Pseudomonas aeruginosa PA4476 TIGR02099 family protein

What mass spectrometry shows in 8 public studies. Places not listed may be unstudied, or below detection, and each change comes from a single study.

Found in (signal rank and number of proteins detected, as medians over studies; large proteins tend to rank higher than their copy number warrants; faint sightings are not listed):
* cultured cells (Pseudomonas aeruginosa with Pseudomonas phage phiKZ) | no. 1200 of 3300 (1 study)
* cultured cells (Pseudomonas aeruginosa with Pseudomonas phage WCHPA-P1) | no. 1300 of 3400 (1 study)
* cultured cells | no. 1300 of 3500 (6 studies, 1100 to 1700)

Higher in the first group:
* Pseudomonas aeruginosa clinical isolate LESB58 grown in cation-adjusted Mueller-Hinton broth; carbenicillin (4 h) vs untreated 4 h control: 15x (n=4)
* Pseudomonas aeruginosa clinical isolate LESB58 grown in cation-adjusted Mueller-Hinton broth; piperacillin (4 h) vs untreated 4 h control: 2.1x (n=4)